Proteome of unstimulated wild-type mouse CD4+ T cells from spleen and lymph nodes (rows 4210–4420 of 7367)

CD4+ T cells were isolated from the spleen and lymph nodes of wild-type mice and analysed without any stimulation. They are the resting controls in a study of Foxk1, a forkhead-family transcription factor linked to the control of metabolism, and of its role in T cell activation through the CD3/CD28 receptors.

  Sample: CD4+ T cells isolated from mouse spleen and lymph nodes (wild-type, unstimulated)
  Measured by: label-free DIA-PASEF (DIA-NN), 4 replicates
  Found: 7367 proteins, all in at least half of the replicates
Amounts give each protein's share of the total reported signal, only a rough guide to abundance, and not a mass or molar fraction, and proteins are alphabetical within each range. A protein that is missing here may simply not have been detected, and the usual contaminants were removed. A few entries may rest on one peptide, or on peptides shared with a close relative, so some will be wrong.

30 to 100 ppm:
2700097O09Rik; Abca3; Actr5; Aftph; Agap3; Agpat5; Aldh1b1; Amfr; Aoc3; Arl14ep; Armh3; Arsb; Atp11b; Atp7a; Atp8a1; Bcl2l11; Brk1; Bst2.
Cacfd1; Cald1; Camsap1; Cant1; Casp7; Cdc34; Cdc37l1; Cdhr4; Cdk10; Cdk2; Cdk5rap2; Cdt1; Cetn3; Chmp5; Cir1; Clpx; Cmss1; Cnot10.
Cnst; Cntrl; Coq7; Cox17; Cpm; Crocc; Crybg1; Csnk1g1; Csnk1g3; Ctnnd1; Cuta; Daam1; Dalrd3; Dctpp1; Dennd4b; Dhx35; Dmpk; Dnaaf5.
Dnah12; Dnm1; Eea1; Ehhadh; Eif1a; Eif1ad; Eppk1; Ercc3; Etv6; Exoc6; Fah; Fbln1; Foxp3; Fsaf1; Fxyd1; Gfm2; Git1; Glb1.
Gle1; Glmn; Gpatch4; Gps2; H1-6; H1f10; H2-Q4; Hbs1l; Heca; Hid1; Hmg20a; Hus1; Icos; Ide; Idnk; Ighv1-81; Igkv1-110; Iigp1.
Ino80c; Isoc2a; Itgb1bp1; Itih2; Ivns1abp; Jakmip1; Kdm2b; Kdm4a; Kif21b; Klf3; Ktn1; L2hgdh; Lamtor1; Limk2; Mcrip1; Mcur1; Med14; Mettl17.
Mia3; Mical3; Mkrn1; Mmgt1; Mmut; Mon2; Mrm1; Mrpl1; Msl1; Mtg1; Mtmr12; Mtpap; Myh10; Naxd; Nbas; Nbeal2; Ndrg2; Nfatc2ip.
Nisch; Nr2c2ap; Opa3; Os9; Osbpl7; Otud7b; P2rx4; P4ha1; Paip1; Pank4; Parl; Pcdha1; Plekhf1; Pnkd; Poldip2; Polr1f; Pop5; Ppm1d.
Ppm1f; Ppp3cc; Prkar2a; Prmt7; Prmt9; Ptpn22; UPF0547 protein C16orf87 homolog (Q9CR55); Qtrt2; Ralgapb; Rbm15b; Rdh12; Rhot1; Rnaseh1; Rnf25; Rnf7; Rps6kb1; Rraga; Rusf1.
Ryr1; Scaper; Sec31b; Selenbp1; Selenos; Setd2; Sidt1; Slc9a9; Smg9; Smyd5; Snx17; Stard5; Stbd1; Stx18; Sumf2; Tada1; Taf1; Taf2.
Tbl2; Tcirg1; Tlk2; Tmc6; Tmem165; Tom1; Top3b; Tor1aip2; Trafd1; Trappc11; Trpv2; Tspan13; Ttf1; Ubap2; Uck1; Uck2; Usp38; Vars2.
Vwa8; Washc1; Xpnpep3; Ypel5; Zbtb11; Zbtb2; Zcchc17; Zfp871; Zfx; Znf280c; Znf652; Znf654; Znf740.